Title: COQ3 (Ubiquinone biosynthesis O-methyltransferase, mitochondrial) in Macaca fascicularis

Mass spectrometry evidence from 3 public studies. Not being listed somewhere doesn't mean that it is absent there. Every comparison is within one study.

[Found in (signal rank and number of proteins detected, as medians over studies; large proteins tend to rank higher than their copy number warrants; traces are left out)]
- liver; #2300 of 4300 (1 study)
- spinal cord; #3200 of 5200 (1 study)

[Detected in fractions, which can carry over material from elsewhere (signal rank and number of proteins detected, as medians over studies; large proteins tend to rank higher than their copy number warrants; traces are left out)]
- cerebral cortex, synaptosomes; #1800 of 7900 (1 study)